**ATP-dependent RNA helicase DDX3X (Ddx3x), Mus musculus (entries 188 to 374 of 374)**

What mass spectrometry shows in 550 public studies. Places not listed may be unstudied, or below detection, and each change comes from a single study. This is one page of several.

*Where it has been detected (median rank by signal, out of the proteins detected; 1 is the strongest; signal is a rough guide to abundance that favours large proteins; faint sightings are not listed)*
- soleus muscle	#1100 of 4200 (5 studies, 640 to 1200)
- cultured hippocampal neurons	#1100 of 4400 (1 study)
- NSC-34 cells	#1300 of 6300 (1 study)
- primary hepatocytes	#1200 of 4900 (2 studies, 460 to 1900)
- cardiac outflow tract	#1300 of 6200 (1 study)
- primary neurons	#1600 of 9200 (1 study)
- spinal cord	#1000 of 3500 (3 studies, 320 to 1100)
- nucleus accumbens	#1000 of 3400 (2 studies, 880 to 1200)
- gonadal adipose tissue	#1400 of 6400 (1 study)
- small intestine epithelium	#1200 of 4200 (2 studies, 460 to 1900)
- forearm bone	#1400 of 6400 (1 study)
- pelvis	#1400 of 6100 (1 study)
- corpus callosum	#1300 of 5100 (2 studies, 800 to 1900)
- small mesenteric artery	#620 of 1100 (1 study)
- visceral adipose tissue	#1600 of 6300 (2 studies, 590 to 2600)
- embryo head	#1700 of 7400 (1 study)
- cortical GFP-negative cells	#1300 of 3900 (2 studies, 150 to 2400)
- superior mesenteric artery	#1000 of 2400 (1 study)
- aortic root	#1000 of 2400 (1 study)
- sperm	#1300 of 4200 (3 studies, 590 to 1700)
- BV-2 cells	#1600 of 6100 (2 studies, 230 to 3000)
- epididymal white adipose tissue	#1600 of 6200 (3 studies, 720 to 1800)
- subcutaneous adipose tissue	#1700 of 6200 (2 studies, 720 to 2600)
- calvaria	#1500 of 4600 (1 study)
- muscle	#1300 of 3500 (2 studies, 240 to 2400)
- podocytes	#1900 of 7400 (1 study)
- prefrontal cortex	#1700 of 5500 (2 studies, 680 to 2700)
- tendon	#1300 of 3000 (2 studies, 890 to 1700)
- MH22a cells	#2200 of 6300 (1 study)
- muscle-tendon junction	#1600 of 3400 (1 study)
- lung fibroblasts	#2300 of 7100 (1 study)
- quadriceps muscle	#1500 of 3100 (3 studies, 630 to 1700)
- B16-F10 cells	#2600 of 7400 (1 study)
- thalamus	#3000 of 8800 (1 study)
- inhibitory forebrain neurons	#2200 of 3800 (1 study)
- hippocampal graft (Homo sapiens with Mus musculus)	#4900 of 7600 (1 study)
- spermatocytes	#4800 of 7000 (1 study)

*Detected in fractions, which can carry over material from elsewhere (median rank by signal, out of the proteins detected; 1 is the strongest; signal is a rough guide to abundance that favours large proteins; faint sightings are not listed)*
- bone marrow-derived dendritic cells, phagosomes	#13 of 2300 (1 study)
- liver, extracellular matrix	#42 of 2800 (1 study)
- C2C12 cells, nucleus	#76 of 5800 (1 study)
- embryonic stem cells, nuclear extract	#95 of 3800 (1 study)
- stem cells, chromatin	#130 of 4600 (1 study)
- liver, nucleus	#100 of 2800 (1 study)
- liver, post-nuclear supernatant	#130 of 3800 (1 study)
- brain, pericentric heterochromatin	#120 of 2800 (1 study)
- bone marrow, cytoplasm	#220 of 7300 (1 study)
- embryonic stem cells, nucleus	#170 of 4200 (3 studies, 36 to 380)
- liver, pericentric heterochromatin	#120 of 2100 (1 study)
- spleen, integral membranes	#130 of 2200 (1 study)
- pancreas, soluble fraction	#180 of 4000 (1 study)
- brain, nucleus	#170 of 3100 (1 study)
- epiblast stem cells, chromatin	#200 of 4000 (1 study)
- dermal microvascular endothelial cells, extracellular vesicles	#200 of 3300 (1 study)
- pluripotent stem cells, chromatin	#260 of 5600 (1 study)
- primary myoblasts, cytoplasm	#230 of 3800 (1 study)
- K7M2 cells, extracellular vesicles	#99 of 700 (1 study)
- heart, decellularized extracellular matrix	#200 of 2600 (1 study)
- C2C12 cells, cytoplasm	#340 of 6900 (1 study)
- spinal cord, insoluble fraction	#250 of 3800 (1 study)
- forebrain excitatory neurons, nucleus	#200 of 2100 (1 study)
- early differentiated embryonic stem cells, chromatin	#300 of 4200 (1 study)
- GT1-7 cells, light organelle pellet	#300 of 3500 (1 study)
- hepatic stellate cells, cytosol	#290 of 3100 (1 study)
- embryonic stem cells, chromatin	#330 of 3500 (5 studies, 180 to 770)
- pancreatic ductal adenocarcinoma cells, integrin adhesion complexes	#120 of 420 (1 study)
- blood plasma, extracellular vesicles	#220 of 1500 (1 study)
- GT1-7 cells, mitochondria	#350 of 3400 (1 study)
- heart left ventricle, soluble fraction	#380 of 3800 (1 study)
- TKE2 cells, extracellular vesicles	#210 of 1200 (1 study)
- cytotoxic T cells, extracellular vesicles	#240 of 1500 (1 study)
- cortical neurons, membranes	#280 of 1900 (1 study)
- T-cell blasts, exosomes	#360 of 3100 (1 study)
- retina, membranes	#340 of 2600 (2 studies, 290 to 400)
- liver, nuclear extract	#580 of 6500 (1 study)
- brain, membranes	#470 of 3900 (3 studies, 460 to 550)
- bone marrow, membranes	#710 of 8500 (1 study)
- T-cell blasts, T-cell immunological synaptosomes	#450 of 3300 (1 study)
- brown adipose tissue, mitochondria	#410 of 2700 (2 studies, 320 to 490)
- brain endothelial cells, extracellular vesicles	#550 of 4900 (1 study)
- gonadal white adipocytes, culture medium	#660 of 6900 (1 study)
- gastrocnemius muscle, soluble fraction	#530 of 4300 (1 study)
- MH-S cells, extracellular vesicles	#540 of 4300 (1 study)
- macrophages, ribosomes	#320 of 1400 (1 study)
- cerebral cortex, cytosol	#810 of 8200 (1 study)
- brain, synaptic vesicles	#510 of 3100 (1 study)
- lung, nuclear extract	#790 of 7400 (1 study)
- brown adipocytes, mitochondria	#520 of 3200 (1 study)
- liver, mitochondria	#500 of 2700 (1 study)
- kidney, nuclear extract	#830 of 7200 (1 study)
- hepatic stellate cells, membranes	#620 of 3900 (1 study)
- B16-F10 cells, extracellular vesicles	#390 of 1400 (2 studies, 340 to 440)
- tail tendon, soluble fraction	#530 of 2600 (1 study)
- hippocampus, cytosol	#1000 of 7800 (1 study)
- mesothelial cells, cytosol	#740 of 4200 (1 study)
- SCLC cells, extracellular vesicles	#560 of 2300 (1 study)
- skeletal muscle, insoluble fraction	#510 of 1800 (1 study)
- brain endothelial cells, culture medium	#550 of 2000 (1 study)
- small intestinal epithelial cells, cytosol	#900 of 4900 (1 study)
- E0771 LM2 cells, plasma membrane	#800 of 3300 (1 study)
- lung, extracellular vesicles	#830 of 3600 (1 study)
- liver, membranes	#940 of 3500 (1 study)
- liver, cytoplasm	#1300 of 6600 (1 study)
- cancer-associated fibroblasts, culture medium	#1000 of 3400 (1 study)
- cerebral cortex, synaptosomes	#1700 of 8100 (1 study)
- hippocampus, synaptosomes	#1800 of 8100 (1 study)
- bone marrow neutrophils, neutrophil extracellular traps	#1400 of 4600 (1 study)
- mesothelial cells, membranes	#1600 of 6000 (1 study)
- striatum, synaptosomes	#2100 of 7800 (1 study)

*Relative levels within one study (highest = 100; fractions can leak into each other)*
- liver 100, kidney 71, brain 56
- intestinal crypt (Paneth cell-enriched) 100, intestinal villus 54, intestinal smooth muscle 47
- bone marrow 100, stomach 96, lung 82, large intestine 80, down to heart 29
- fractions of 4T1 cells: blebbisomes 100, large extracellular vesicles 89, small extracellular vesicles 76, 2800 g pellet 23, down to motile vesicles 12

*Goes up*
- primary B cells from mouse lymph nodes | activated vs naive | 2.9× (n=3)
- CD19+ B cells sorted from lymph nodes of adult C57BL/6 mice | LPS and IL-4 (24 h) vs naive | 1.9× (n=3)
- B cells purified from lymph nodes of adult C57BL/6 mice | anti-CD40 + IL-4 (40 h) vs naive | 1.7× (n=3)
- B cells purified from lymph nodes of adult C57BL/6 mice | anti-IgM (40 h) vs naive | 2.1× (n=3)
- B cells purified from lymph nodes of adult C57BL/6 mice | anti-IgM + anti-CD40 (40 h) vs naive | 2.4× (n=3)
- B cells purified from lymph nodes of adult C57BL/6 mice | anti-IgM + anti-CD40 + IL-4 (40 h) vs naive | 2.2× (n=3)
- B cells purified from lymph nodes of adult C57BL/6 mice | anti-IgM + IL-4 (40 h) vs naive | 2.1× (n=3)
- naive CD4 T cells sorted from lymph nodes of mice | 24 h anti-CD3/CD28 activation vs resting, wild type | 1.8× (n=3)
- CD8+ T cells from wild-type mice | CD3/CD28 stimulation for 48 h vs not stimulated, Foxk1 knockout | 2.6× (n=4)
- corpus callosum of mice | lysolecithin lesion at 7 dpi vs no injection | 1.5× (n=4)
- liver of LAP-tTA/tetO-MYC mice | MYC-driven hepatocellular carcinoma (MYC on) vs normal liver (MYC off) | 4.3× (n=9)
- mouse embryonic fibroblast (MEF) cells | osmotic stress (sucrose 450 mosm/L, 24 h) vs control medium, both mock transfected | 1.7× (n=5)
- mouse embryonic fibroblast (MEF) cells | osmotic stress (sucrose 450 mosm/L, 24 h) vs control medium, both Bpgm knockdown | 1.6× (n=5)
- naive CD4+ T cells purified from spleens of mice | 24 h activation with anti-CD3/CD28 vs resting, young mice | 2.8× (n=3)
- oocytes isolated from mouse ovaries | postnatal day 5 vs day 2 | 1.6× (n=6)
- primary hepatocytes isolated from liver of adult male C57BL/6NTac mice and 2D-cultured vs liver of adult male C57BL/6NTac mice | 24 h 2D culture of primary hepatocytes vs whole liver | 3.9× (n=8)
- testis of six-week-old male C57 mice | NHWD870 (4 mg/kg, 3 weeks) vs untreated | 1.6× (n=3)

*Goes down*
- conditioned medium of lethally irradiated mouse 3T3-J2 fibroblast feeder cells | low-quality vs standard-quality feeder layer, medium at 16 h | quantified only in SQ 16 h (n=3)
- biceps femoris muscle of young mice | voluntary wheel running vs sedentary, female mice at ZT4 | 2.1× (n=3)
- brain of C57BL/6J mice | 4 weeks vs 1 week of age | 1.5× (n=9)
- cultured early preimplantation embryos of mice | cycloheximide (12 h) vs untreated (12 h) | 1.6× (n=2)
- gastrocnemius muscle of adult male mice | COX10 knockout vs wild type | 1.6× (n=3)
- oocyte-like cells (mini-oocytes) induced in culture from mouse embryonic stem cells vs fully grown oocytes collected from ovaries of mice | 4F mini-oocytes (day 21) vs in vivo fully grown oocytes | 1.5× (n=3)
- oocyte-like cells (mini-oocytes) induced in culture from mouse embryonic stem cells vs fully grown oocytes collected from ovaries of mice | 8F mini-oocytes (day 21) vs in vivo fully grown oocytes | 1.6× (n=3)
- sorted male germ cells from mouse testis | early diplotene vs late pachytene spermatocytes | 2.2× (n=3)

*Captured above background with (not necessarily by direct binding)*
- beta-TC3 mouse pancreatic beta cells | SMNDC1 pull-down vs control pull-down | 8.4× (n=2)
- streptavidin pull-downs of biotinylated proteins from mouse cortical neurons | PSD95 turboID vs no turboID | 2.2× (n=2)
- co-immunoprecipitations from wild-type mouse embryonic stem cells | EED pull-down vs control IgG | 2.3× (n=3)
- biotinylated proteins captured from hippocampal CA1 pyramidal neurons of mice | Homer1 intrabody-TurboID vs control TurboID | 4.1× (n=4)
- oligo-dT pull-downs of mRNA-bound proteins from mouse mIMCD-3 cells | UV-crosslinked vs non-crosslinked oligo-dT pull-down, normoxia | 2.5× (n=4)
- Cplx4 peptide affinity purifications from detergent extracts of adult mouse retina | wild-type Cplx4 peptide pull-down vs SNARE-binding-deficient mutant Cplx4 peptide pull-down | 2.2× (n=6, technical repeats)
- streptavidin pull-downs from somatosensory cortex of Tlx3-Cre mice (layer 5 IT neurons) | PSD-targeted TurboID vs no TurboID | 4.2× (n=2)
- streptavidin pull-downs from somatosensory cortex of Sim1-Cre mice (layer 5 PT neurons) | PSD-targeted TurboID vs no TurboID | 4.6× (n=2)
- streptavidin pull-downs from ventral midbrain of adult mice with APEX2 expressed in dopaminergic neurons | APEX2 labeling vs APEX2-negative control | 3.6× (n=4)

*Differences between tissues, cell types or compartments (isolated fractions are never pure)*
- extracellular vesicles from mouse 4T1 breast cancer cells | MoVes vs small EVs | 5.1× lower (n=3)
- extracellular vesicles from mouse 4T1 breast cancer cells | MoVes vs large EVs | 7.7× lower (n=3)
- Mus musculus | brain capillary fraction vs whole brain lysate | 4.6× higher (n=4)
- Mus musculus | GFP-positive interneurons vs GFP-negative cells, both from sham mice | 2.6× higher (n=6)
- Mus musculus | GFP-positive interneurons vs GFP-negative cells, both sham | 2.4× higher (n=6)
- laser-capture microdissected regions of mouse small intestine | crypt region (Paneth cell-enriched) vs villi | 1.7× higher (n=3)
- laser-capture microdissected regions of mouse small intestine | crypt region (Paneth cell-enriched) vs smooth muscle | 2.1× higher (n=3)
- Mus musculus | liver vs brain | 1.8× higher (n=2)
- Mus musculus | liver vs brain | 1.4× higher (n=2)
- Mus musculus nuclear extract | lung vs liver, ZT7 | 2× lower (n=3)
- Mus musculus | outer nuclear layer vs photoreceptor segments, in control mice | 1.7× lower (n=6)
- Mus musculus T-cell blasts | TIS vs parental cell lysate | 2.6× lower (n=3)
- Mus musculus T-cell blasts | exosomes vs parental cell lysate | 1.9× lower (n=3)

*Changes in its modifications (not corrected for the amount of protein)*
- S594 phosphorylation (Q62167): mouse Ba/F3 pro-B cells expressing JAK2 | EPO vs untreated, wild-type JAK2 | 5.5× higher (n=4)
- S594 phosphorylation (Q62167): mouse Ba/F3 pro-B cells expressing JAK2 | ruxolitinib and EPO vs EPO alone, wild-type JAK2 | 1.6× lower (n=4)
- S594 phosphorylation (Q62167): ULK1/ULK2 double knockout mouse embryonic fibroblasts | HBSS starvation (1 h) vs fed DMEM, in ULK1-re-expressing cells | 2.2× lower (n=5)
- S594 phosphorylation (Q62167): mouse embryonic stem cells grown in SILAC medium | etoposide (0.5 µM, 4 h) vs untreated | 4.9× lower (n=2)
- S594 phosphorylation (Q62167): mouse NIH3T3 cell clones stably expressing human Erk1 | day 3 vs day 1 after plating, wild-type Erk1 | 4.7× lower (n=3)
- S594 phosphorylation (Q62167): mouse NIH3T3 cell clones stably expressing human Erk1 | day 3 vs day 1 after plating, Erk1 R84H | 5.4× lower (n=3)
- S594 phosphorylation (Q62167): mouse NIH3T3 cell clones stably expressing human Erk1 | BVD-523 vs no inhibitor, Erk1 R84S, day 3 | 2.7× lower (n=3)
- S594 phosphorylation (Q62167): mouse NMuMG mammary epithelial cells stably expressing the indicated construct | Fgfr2 lacking exon 18 overexpression vs GFP | 1.6× lower (n=4)
- S606 phosphorylation (Q62167): mouse 3T3-L1 adipocytes differentiated in culture | insulin (100 nM, 10 min) vs no insulin, in dexamethasone-treated cells | 2.2× lower (n=4)
- S606 phosphorylation (Q62167): mouse 3T3-L1 adipocytes differentiated in culture | dexamethasone vs untreated, both insulin-stimulated | 1.8× higher (n=4)
- S606 phosphorylation (Q62167): mouse 3T3-L1 adipocytes differentiated in culture | dexamethasone vs untreated, both unstimulated | 2.5× higher (n=4)
- S606 phosphorylation (Q62167): mouse Ba/F3 pro-B cells expressing JAK2 | EPO vs untreated, wild-type JAK2 | quantified only in WT EPO (n=4)
- S606 phosphorylation (Q62167): cortex of 4-6 week-old mice | TrkC D240A;D242A knock-in vs wild type | 1.4× higher (n=4)
- S612 phosphorylation (Q62167): mouse 3T3-L1 adipocytes differentiated in culture | dexamethasone vs untreated, both insulin-stimulated | 1.8× higher (n=4)
- S63 phosphorylation (Q62167): cortex of 4-6 week-old mice | TrkC D240A;D242A knock-in vs wild type | 1.9× higher (n=4)
- S70+S71 phosphorylation (Q62167): cortex of 4-6 week-old mice | TrkC D240A;D242A knock-in vs wild type | 1.8× higher (n=4)
- S82 phosphorylation (Q62167): quiescent primary lung fibroblasts from mice, grown to confluence in culture | 32 °C vs 37 °C, both in 350 mOsm/l medium | 2.2× lower (n=2)
- S90 phosphorylation (Q62167): mouse 3T3-L1 adipocytes differentiated in culture | dexamethasone vs untreated, both insulin-stimulated | 2.7× higher (n=4)
- S90 phosphorylation (Q62167): mouse 3T3-L1 adipocytes differentiated in culture | dexamethasone vs untreated, both unstimulated | 2.4× higher (n=4)
- S90 phosphorylation (Q62167): cultured hippocampal neurons from mouse embryos (DIV21) | high KCl (56 mM, 5 min) vs low KCl (5.6 mM, 5 min) | 1.9× higher (n=4)
- S90 phosphorylation (Q62167): quiescent primary lung fibroblasts from mice, grown to confluence in culture | 32 °C vs 37 °C, both in 350 mOsm/l medium | 2.3× lower (n=2)
- S90 phosphorylation (Q62167): mouse NIH3T3 cell clones stably expressing human Erk1 | day 3 vs day 1 after plating, Erk1 R84H | 3.3× lower (n=3)
- S90 phosphorylation (Q62167): mouse NIH3T3 cell clones stably expressing human Erk1 | BVD-523 vs no inhibitor, Erk1 R84S, day 3 | 2.5× lower (n=3)
- S92 phosphorylation (Q62167): mouse 3T3-L1 adipocytes differentiated in culture | dexamethasone vs untreated, both insulin-stimulated | 2.6× higher (n=4)
- Y104 phosphorylation (Q62167): mouse NMuMG mammary epithelial cells stably expressing the indicated construct | Fgfr2 lacking exon 18 overexpression vs GFP | quantified only in Fgfr2-dE18 (n=4)
- Y104 phosphorylation (Q62167): mouse NMuMG mammary epithelial cells stably expressing the indicated construct | Fgfr2 lacking exon 18 fused to Bicc1 vs full-length Fgfr2 fused to Bicc1 | 1.8× higher (n=3)
- Y400 phosphorylation (Q62167): mouse NMuMG mammary epithelial cells stably expressing the indicated construct | Fgfr2 lacking exon 18 fused to Bicc1 vs full-length Fgfr2 fused to Bicc1 | 1.6× higher (n=3)
- Y462 phosphorylation (Q62167): mouse NMuMG mammary epithelial cells stably expressing the indicated construct | Fgfr2 lacking exon 18 fused to Bicc1 vs full-length Fgfr2 fused to Bicc1 | 2.5× higher (n=3)